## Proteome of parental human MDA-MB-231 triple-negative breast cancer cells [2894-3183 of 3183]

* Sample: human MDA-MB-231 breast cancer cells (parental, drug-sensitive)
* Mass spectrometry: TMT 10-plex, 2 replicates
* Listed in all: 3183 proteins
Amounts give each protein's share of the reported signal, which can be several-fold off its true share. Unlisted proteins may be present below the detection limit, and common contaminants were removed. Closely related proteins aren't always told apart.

* BTB/POZ domain-containing protein KCTD3 (KCTD3) [15 ppm]
* Ubiquitin carboxyl-terminal hydrolase BAP1 (BAP1) [15 ppm]
* Golgin subfamily A member 1 (GOLGA1) [15 ppm]
* Galactokinase (GALK1) [15 ppm]
* Eukaryotic translation initiation factor 1A, X-chromosomal (EIF1AX) [15 ppm]
* H/ACA ribonucleoprotein complex subunit 2 (NHP2) [15 ppm]
* Serine/threonine-protein phosphatase CPPED1 (CPPED1) [15 ppm]
* Nucleolar protein 9 (NOP9) [15 ppm]
* Neurocalcin-delta (NCALD) [15 ppm]
* Calmodulin-regulated spectrin-associated protein 2 (CAMSAP2) [15 ppm]
* Tudor domain-containing protein 7 (TDRD7) [15 ppm]
* Prohibitin 1 (PHB1) [15 ppm]
* Lamina-associated polypeptide 2, isoform alpha (TMPO) [15 ppm]
* E3 ubiquitin-protein ligase ARIH2 (ARIH2) [15 ppm]
* SOSS complex subunit B1 (NABP2) [15 ppm]
* Kinetochore-associated protein NSL1 homolog (NSL1) [15 ppm]
* Vacuolar protein sorting-associated protein 4B (VPS4B) [14 ppm]
* Neutral amino acid transporter A (SLC1A4) [14 ppm]
* Tetratricopeptide repeat protein 27 (TTC27) [14 ppm]
* Nicotinamide N-methyltransferase (NNMT) [14 ppm]
* Disintegrin and metalloproteinase domain-containing protein 15 (ADAM15) [14 ppm]
* Unconventional myosin-IXa (MYO9A) [14 ppm]
* Secretory carrier-associated membrane protein 1 (SCAMP1) [14 ppm]
* Eukaryotic translation initiation factor 3 subunit L (EIF3L) [14 ppm]
* Cell division cycle protein 16 homolog (CDC16) [14 ppm]
* Methionine-R-sulfoxide reductase B2, mitochondrial (MSRB2) [14 ppm]
* Glyoxylate reductase/hydroxypyruvate reductase (GRHPR) [14 ppm]
* Rho GTPase-activating protein 31 (ARHGAP31) [14 ppm]
* Ryanodine receptor 1 (RYR1) [14 ppm]
* Extended synaptotagmin-2 (ESYT2) [14 ppm]
* Cell surface hyaluronidase CEMIP2 (CEMIP2) [14 ppm]
* Protein flightless-1 homolog (FLII) [14 ppm]
* Prefoldin subunit 5 (PFDN5) [14 ppm]
* Apoptotic protease-activating factor 1 (APAF1) [14 ppm]
* Vacuolar protein sorting-associated protein 18 homolog (VPS18) [14 ppm]
* Uridine-cytidine kinase-like 1 (UCKL1) [14 ppm]
* SRA stem-loop-interacting RNA-binding protein, mitochondrial (SLIRP) [14 ppm]
* Chromodomain-helicase-DNA-binding protein 8 (CHD8) [14 ppm]
* Rho GTPase-activating protein 39 (ARHGAP39) [14 ppm]
* Splicing factor, suppressor of white-apricot homolog (SFSWAP) [14 ppm]
* G-patch domain and KOW motifs-containing protein (GPKOW) [13 ppm]
* GRIP and coiled-coil domain-containing protein 2 (GCC2) [13 ppm]
* Caspase-3 (CASP3) [13 ppm]
* Serine/threonine-protein phosphatase 6 regulatory ankyrin repeat subunit A (ANKRD28) [13 ppm]
* E3 ubiquitin-protein ligase Midline-1 (MID1) [13 ppm]
* Sorting nexin-12 (SNX12) [13 ppm]
* Presenilin-1 (PSEN1) [13 ppm]
* CCR4-NOT transcription complex subunit 2 (CNOT2) [13 ppm]
* Sorting nexin-4 (SNX4) [13 ppm]
* Death-inducer obliterator 1 (DIDO1) [13 ppm]
* Ester hydrolase C11orf54 (C11orf54) [13 ppm]
* Glutamate--cysteine ligase catalytic subunit (GCLC) [13 ppm]
* Proton-coupled zinc antiporter SLC30A1 (SLC30A1) [13 ppm]
* NEDD8-activating enzyme E1 regulatory subunit (NAE1) [13 ppm]
* Vesicle-trafficking protein SEC22b (SEC22B) [13 ppm]
* Protein PAXX (PAXX) [13 ppm]
* NF-X1-type zinc finger protein NFXL1 (NFXL1) [13 ppm]
* Intraflagellar transport protein 74 homolog (IFT74) [13 ppm]
* Membrane-associated guanylate kinase, WW and PDZ domain-containing protein 3 (MAGI3) [13 ppm]
* Interferon-induced protein with tetratricopeptide repeats 2 (IFIT2) [13 ppm]
* Kazrin (KAZN) [13 ppm]
* Large ribosomal subunit protein uL4m (MRPL4) [13 ppm]
* Unconventional myosin-VI (MYO6) [13 ppm]
* Protein phosphatase 1 regulatory subunit 14B (PPP1R14B) [13 ppm]
* WD repeat domain phosphoinositide-interacting protein 3 (WDR45B) [12 ppm]
* Rho GTPase-activating protein 45 (ARHGAP45) [12 ppm]
* Armadillo repeat-containing X-linked protein 3 (ARMCX3) [12 ppm]
* Protein RRP5 homolog (PDCD11) [12 ppm]
* Ephrin type-B receptor 2 (EPHB2) [12 ppm]
* Centrosomal protein of 41 kDa (CEP41) [12 ppm]
* Histone-lysine N-methyltransferase SETD1A (SETD1A) [12 ppm]
* Tubulin--tyrosine ligase-like protein 12 (TTLL12) [12 ppm]
* Ethylmalonyl-CoA decarboxylase (ECHDC1) [12 ppm]
* Disks large-associated protein 4 (DLGAP4) [12 ppm]
* Serine/threonine-protein kinase RIO2 (RIOK2) [12 ppm]
* Ubiquitin-like modifier-activating enzyme 7 (UBA7) [12 ppm]
* Phosphatidylinositol 4-phosphate 5-kinase type-1 gamma (PIP5K1C) [12 ppm]
* Ras-related protein Rab-24 (RAB24) [12 ppm]
* Eukaryotic translation initiation factor 5A-1 (EIF5A) [12 ppm]
* Kinesin-like protein KIF20A (KIF20A) [12 ppm]
* Centromere protein U (CENPU) [12 ppm]
* DDB1- and CUL4-associated factor 13 (DCAF13) [12 ppm]
* HCLS1-associated protein X-1 (HAX1) [12 ppm]
* Ubiquitin carboxyl-terminal hydrolase 4 (USP4) [12 ppm]
* HEAT repeat-containing protein 5B (HEATR5B) [11 ppm]
* General transcription factor 3C polypeptide 1 (GTF3C1) [11 ppm]
* E3 ubiquitin-protein ligase RNF10 (RNF10) [11 ppm]
* SH3 and multiple ankyrin repeat domains protein 2 (SHANK2) [11 ppm]
* Single-stranded DNA-binding protein 2 (SSBP2) [11 ppm]
* Nucleolysin TIAR (TIAL1) [11 ppm]
* Phytanoyl-CoA dioxygenase domain-containing protein 1 (PHYHD1) [11 ppm]
* Zinc finger C2HC domain-containing protein 1A (ZC2HC1A) [11 ppm]
* Ena/VASP-like protein (EVL) [11 ppm]
* Phosphatidylinositol-3,5-bisphosphate 3-phosphatase MTMR3 (MTMR3) [11 ppm]
* Vacuolar protein sorting-associated protein 26B (VPS26B) [11 ppm]
* Transmembrane 9 superfamily member 3 (TM9SF3) [11 ppm]
* ER degradation-enhancing alpha-mannosidase-like protein 3 (EDEM3) [11 ppm]
* F-box only protein 3 (FBXO3) [11 ppm]
* F-actin-uncapping protein LRRC16A (CARMIL1) [11 ppm]
* Laminin subunit beta-2 (LAMB2) [11 ppm]
* Phosphatidylethanolamine-binding protein 1 (PEBP1) [11 ppm]
* THO complex subunit 5 (THOC5) [11 ppm]
* tRNA (adenine(58)-N(1))-methyltransferase catalytic subunit TRMT61A (TRMT61A) [11 ppm]
* Zinc finger protein 800 (ZNF800) [11 ppm]
* Monofunctional C1-tetrahydrofolate synthase, mitochondrial (MTHFD1L) [11 ppm]
* SLIT-ROBO Rho GTPase-activating protein 1 (SRGAP1) [11 ppm]
* Isoleucine--tRNA ligase, mitochondrial (IARS2) [11 ppm]
* Elongator complex protein 2 (ELP2) [11 ppm]
* Anion exchange protein 2 (SLC4A2) [11 ppm]
* RNA-binding protein 6 (RBM6) [11 ppm]
* Nucleobindin-2 (NUCB2) [11 ppm]
* 3-ketoacyl-CoA thiolase, mitochondrial (ACAA2) [11 ppm]
* Polypeptide N-acetylgalactosaminyltransferase 10 (GALNT10) [11 ppm]
* GRB2-associated-binding protein 1 (GAB1) [11 ppm]
* Speckle targeted PIP5K1A-regulated poly(A) polymerase (TUT1) [11 ppm]
* Large ribosomal subunit protein uL14m (MRPL14) [10 ppm]
* Signal recognition particle subunit SRP72 (SRP72) [10 ppm]
* GDH/6PGL endoplasmic bifunctional protein (H6PD) [10 ppm]
* CD151 antigen (CD151) [9.9 ppm]
* NAD(P)H-hydrate epimerase (NAXE) [9.8 ppm]
* Integrin alpha-1 (ITGA1) [9.8 ppm]
* Nuclear inhibitor of protein phosphatase 1 (PPP1R8) [9.8 ppm]
* Cingulin (CGN) [9.7 ppm]
* Phosphoribosylformylglycinamidine synthase (PFAS) [9.7 ppm]
* Guanine nucleotide-binding protein G(I)/G(S)/G(T) subunit beta-1 (GNB1) [9.6 ppm]
* Glycine cleavage system H protein, mitochondrial (GCSH) [9.5 ppm]
* PSME3-interacting protein (PSME3IP1) [9.4 ppm]
* Tyrosine-protein phosphatase non-receptor type 14 (PTPN14) [9.4 ppm]
* Mediator of RNA polymerase II transcription subunit 1 (MED1) [9.3 ppm]
* 2-oxoglutarate and iron-dependent oxygenase domain-containing protein 3 (OGFOD3) [9.2 ppm]
* Esterase OVCA2 (OVCA2) [9.2 ppm]
* C-Maf-inducing protein (CMIP) [9.1 ppm]
* Golgi membrane protein 1 (GOLM1) [9.1 ppm]
* DnaJ homolog subfamily C member 9 (DNAJC9) [9 ppm]
* Partitioning defective 6 homolog beta (PARD6B) [9 ppm]
* WAS protein family homolog 6 (WASH6P) [8.8 ppm]
* DNA-binding protein REPIN1 (REPIN1) [8.8 ppm]
* U6 snRNA-associated Sm-like protein LSm8 (LSM8) [8.7 ppm]
* Phosphatidylinositol transfer protein alpha isoform (PITPNA) [8.7 ppm]
* Phospholipid transfer protein C2CD2L (C2CD2L) [8.7 ppm]
* Zinc finger ZZ-type and EF-hand domain-containing protein 1 (ZZEF1) [8.7 ppm]
* Rho family-interacting cell polarization regulator 1 (RIPOR1) [8.7 ppm]
* Collagen alpha-1(XVIII) chain (COL18A1) [8.7 ppm]
* Protein spire homolog 1 (SPIRE1) [8.6 ppm]
* SOSS complex subunit B2 (NABP1) [8.6 ppm]
* RecQ-mediated genome instability protein 1 (RMI1) [8.6 ppm]
* Cyclin-G-associated kinase (GAK) [8.5 ppm]
* Iron-sulfur cluster assembly 2 homolog, mitochondrial (ISCA2) [8.5 ppm]
* Vacuolar protein sorting-associated protein VTA1 homolog (VTA1) [8.4 ppm]
* Protein tweety homolog 3 (TTYH3) [8.4 ppm]
* Enolase-phosphatase E1 (ENOPH1) [8.4 ppm]
* Protein FAM98C (FAM98C) [8.3 ppm]
* Outer kinetochore KNL1 complex subunit KNL1 (KNL1) [8.3 ppm]
* SH3KBP1-binding protein 1 (SHKBP1) [8.3 ppm]
* Cleavage and polyadenylation specificity factor subunit 1 (CPSF1) [8.2 ppm]
* DNA-directed RNA polymerase III subunit RPC1 (POLR3A) [8.2 ppm]
* Ubiquitin domain-containing protein UBFD1 (UBFD1) [8.2 ppm]
* Branched-chain-amino-acid aminotransferase, cytosolic (BCAT1) [8.2 ppm]
* NADH dehydrogenase [ubiquinone] 1 alpha subcomplex subunit 12 (NDUFA12) [8.2 ppm]
* Ubiquitin-conjugating enzyme E2 L3 (UBE2L3) [8.1 ppm]
* Pleckstrin homology domain-containing family A member 6 (PLEKHA6) [8 ppm]
* Epsin-1 (EPN1) [7.9 ppm]
* DDRGK domain-containing protein 1 (DDRGK1) [7.9 ppm]
* KN motif and ankyrin repeat domain-containing protein 1 (KANK1) [7.9 ppm]
* Receptor-type tyrosine-protein phosphatase F (PTPRF) [7.7 ppm]
* Coronin-1A (CORO1A) [7.6 ppm]
* Vesicle transport through interaction with t-SNAREs homolog 1B (VTI1B) [7.6 ppm]
* Phosphoserine phosphatase (PSPH) [7.5 ppm]
* Secernin-3 (SCRN3) [7.5 ppm]
* Nucleoporin NUP42 (NUP42) [7.4 ppm]
* Mesothelin (MSLN) [7.4 ppm]
* Eukaryotic translation initiation factor 3 subunit G (EIF3G) [7.3 ppm]
* Alanine--tRNA ligase, mitochondrial (AARS2) [7.2 ppm]
* Protein transport protein Sec23B (SEC23B) [6.9 ppm]
* SWI/SNF-related matrix-associated actin-dependent regulator of chromatin subfamily B member 1 (SMARCB1) [6.7 ppm]
* Zinc transporter ZIP10 (SLC39A10) [6.7 ppm]
* BRCA2-interacting transcriptional repressor EMSY (EMSY) [6.7 ppm]
* ATP-dependent RNA helicase DDX18 (DDX18) [6.6 ppm]
* Ankyrin repeat and SAM domain-containing protein 3 (ANKS3) [6.5 ppm]
* BRISC and BRCA1-A complex member 1 (BABAM1) [6.5 ppm]
* Large ribosomal subunit protein mL65 (MRPS30) [6.5 ppm]
* Glycogen [starch] synthase, muscle (GYS1) [6.5 ppm]
* Protein SGT1 homolog (SUGT1) [6.4 ppm]
* Zinc finger and BTB domain-containing protein 1 (ZBTB1) [6.3 ppm]
* Protein phosphatase 1H (PPM1H) [6.3 ppm]
* Mitochondrial cardiolipin hydrolase (PLD6) [6.2 ppm]
* NF-kappa-B-activating protein (NKAP) [6.2 ppm]
* 2'-5'-oligoadenylate synthase 3 (OAS3) [6.1 ppm]
* Cyclic AMP-dependent transcription factor ATF-1 (ATF1) [6.1 ppm]
* LLGL scribble cell polarity complex component 2 (LLGL2) [6.1 ppm]
* HAUS augmin-like complex subunit 1 (HAUS1) [6 ppm]
* E3 SUMO-protein ligase NSE2 (NSMCE2) [6 ppm]
* Methylosome subunit pICln (CLNS1A) [6 ppm]
* Thioredoxin domain-containing protein 15 (TXNDC15) [5.9 ppm]
* Next to BRCA1 gene 1 protein (NBR1) [5.9 ppm]
* Ubiquitin-associated protein 1 (UBAP1) [5.8 ppm]
* Protein MTSS 2 (MTSS2) [5.7 ppm]
* Galactosylgalactosylxylosylprotein 3-beta-glucuronosyltransferase 3 (B3GAT3) [5.7 ppm]
* Glycoprotein-N-acetylgalactosamine 3-beta-galactosyltransferase 1 (C1GALT1) [5.7 ppm]
* Cadherin-1 (CDH1) [5.7 ppm]
* Endothelin-converting enzyme 1 (ECE1) [5.6 ppm]
* Kinesin-like protein KIF3B (KIF3B) [5.5 ppm]
* Epithelial cell adhesion molecule (EPCAM) [5.5 ppm]
* DNA methyltransferase 1-associated protein 1 (DMAP1) [5.4 ppm]
* Protein polybromo-1 (PBRM1) [5.4 ppm]
* Receptor tyrosine-protein kinase erbB-2 (ERBB2) [5.3 ppm]
* Signal recognition particle receptor subunit beta (SRPRB) [5.3 ppm]
* Telomerase protein component 1 (TEP1) [5.2 ppm]
* ATP-dependent RNA helicase SUPV3L1, mitochondrial (SUPV3L1) [5 ppm]
* Ankyrin repeat domain-containing protein 54 (ANKRD54) [5 ppm]
* F-box only protein 11 (FBXO11) [4.9 ppm]
* Probable helicase with zinc finger domain (HELZ) [4.9 ppm]
* Sterile alpha motif domain-containing protein 1 (SAMD1) [4.9 ppm]
* Extracellular matrix organizing protein FRAS1 (FRAS1) [4.9 ppm]
* Receptor-type tyrosine-protein phosphatase alpha (PTPRA) [4.8 ppm]
* Large ribosomal subunit protein mL44 (MRPL44) [4.7 ppm]
* Guanine nucleotide-binding protein G(I)/G(S)/G(O) subunit gamma-12 (GNG12) [4.7 ppm]
* General transcription factor 3C polypeptide 2 (GTF3C2) [4.7 ppm]
* Methionine--tRNA ligase, mitochondrial (MARS2) [4.7 ppm]
* 2-aminoethanethiol dioxygenase (ADO) [4.7 ppm]
* Ras-related protein Rab-5C (RAB5C) [4.6 ppm]
* Histone-lysine N-methyltransferase NSD3 (NSD3) [4.6 ppm]
* Protein kintoun (DNAAF2) [4.6 ppm]
* Signal transducer and activator of transcription 3 (STAT3) [4.6 ppm]
* Craniofacial development protein 1 (CFDP1) [4.5 ppm]
* Epsin-2 (EPN2) [4.4 ppm]
* Protein disulfide-isomerase A6 (PDIA6) [4.4 ppm]
* Zinc finger protein 593 (ZNF593) [4.4 ppm]
* Selenocysteine lyase (SCLY) [4.4 ppm]
* NAD-dependent protein deacetylase sirtuin-2 (SIRT2) [4.3 ppm]
* RILP-like protein 1 (RILPL1) [4.3 ppm]
* COMM domain-containing protein 8 (COMMD8) [4.2 ppm]
* E3 ubiquitin-protein ligase SH3RF1 (SH3RF1) [4.2 ppm]
* Probable thioesterase PNKD (PNKD) [4.2 ppm]
* Casein kinase II subunit alpha' (CSNK2A2) [4.2 ppm]
* Far upstream element-binding protein 3 (FUBP3) [4.2 ppm]
* Malonyl-CoA-acyl carrier protein transacylase, mitochondrial (MCAT) [4.1 ppm]
* TOM1-like protein 2 (TOM1L2) [4 ppm]
* Cyclin-dependent kinase 9 (CDK9) [3.9 ppm]
* Egl nine homolog 1 (EGLN1) [3.9 ppm]
* LIM domain-containing protein 1 (LIMD1) [3.9 ppm]
* Exosome complex component RRP4 (EXOSC2) [3.9 ppm]
* Trinucleotide repeat-containing gene 6A protein (TNRC6A) [3.8 ppm]
* Multivesicular body subunit 12A (MVB12A) [3.7 ppm]
* Ninein (NIN) [3.7 ppm]
* Protein deacetylase HDAC6 (HDAC6) [3.6 ppm]
* Twinfilin-1 (TWF1) [3.5 ppm]
* Procollagen-lysine,2-oxoglutarate 5-dioxygenase 1 (PLOD1) [3.4 ppm]
* FAST kinase domain-containing protein 2, mitochondrial (FASTKD2) [3.4 ppm]
* L-xylulose reductase (DCXR) [3.4 ppm]
* Protein jagged-1 (JAG1) [3.2 ppm]
* Kinetochore protein Spc24 (SPC24) [3.2 ppm]
* Integrin beta-2 (ITGB2) [3.1 ppm]
* SH3 domain-containing kinase-binding protein 1 (SH3KBP1) [3.1 ppm]
* E3 ubiquitin-protein ligase RNF31 (RNF31) [3 ppm]
* Putative divalent cation/proton antiporter TMEM165 (TMEM165) [3 ppm]
* Retinol dehydrogenase 13 (RDH13) [3 ppm]
* Homocysteine-responsive endoplasmic reticulum-resident ubiquitin-like domain member 1 protein (HERPUD1) [3 ppm]
* Arf-GAP with GTPase, ANK repeat and PH domain-containing protein 3 (AGAP3) [2.9 ppm]
* Queuine tRNA-ribosyltransferase accessory subunit 2 (QTRT2) [2.9 ppm]
* Serine/threonine-protein phosphatase 6 regulatory subunit 1 (PPP6R1) [2.9 ppm]
* Glypican-1 (GPC1) [2.9 ppm]
* Transcriptional repressor NF-X1 (NFX1) [2.8 ppm]
* FAST kinase domain-containing protein 5, mitochondrial (FASTKD5) [2.6 ppm]
* Sphingosine-1-phosphate phosphatase 1 (SGPP1) [2.5 ppm]
* Peptidyl-prolyl cis-trans isomerase FKBP5 (FKBP5) [2.5 ppm]
* Zinc finger protein 687 (ZNF687) [2.4 ppm]
* BRCA2 and CDKN1A-interacting protein (BCCIP) [2.3 ppm]
* Frizzled-6 (FZD6) [2.2 ppm]
* Tubulin--tyrosine ligase (TTL) [1.7 ppm]
* Vinexin (SORBS3) [1.7 ppm]
* 6-phosphofructo-2-kinase/fructose-2,6-bisphosphatase 2 (PFKFB2) [1.7 ppm]
* PDZ and LIM domain protein 7 (PDLIM7) [1.7 ppm]
* StAR-related lipid transfer protein 7, mitochondrial (STARD7) [1.7 ppm]
* Biogenesis of lysosome-related organelles complex 1 subunit 4 (BLOC1S4) [1.7 ppm]
* Phosphatidylserine synthase 2 (PTDSS2) [1.6 ppm]
* CUE domain-containing protein 2 (CUEDC2) [1.6 ppm]
* BEN domain-containing protein 6 (BEND6) [1.6 ppm]
* E3 ubiquitin-protein ligase Praja-2 (PJA2) [1.6 ppm]
* 5'-AMP-activated protein kinase catalytic subunit alpha-1 (PRKAA1) [1.6 ppm]
* InaD-like protein (PATJ) [1.6 ppm]
* Spatacsin (SPG11) [1.6 ppm]
* 3-mercaptopyruvate sulfurtransferase (MPST) [1.6 ppm]
* Rab-interacting lysosomal protein (RILP) [1.5 ppm]
* Secretory carrier-associated membrane protein 3 (SCAMP3) [1.5 ppm]
* Elongin-B (ELOB) [1.5 ppm]
* Peptidyl-prolyl cis-trans isomerase-like 4 (PPIL4) [1.4 ppm]
* PDZ domain-containing protein GIPC1 (GIPC1) [1.4 ppm]
* Integral membrane protein 2C (ITM2C) [1.4 ppm]
* Protein shisa-2 homolog (SHISA2) [1.4 ppm]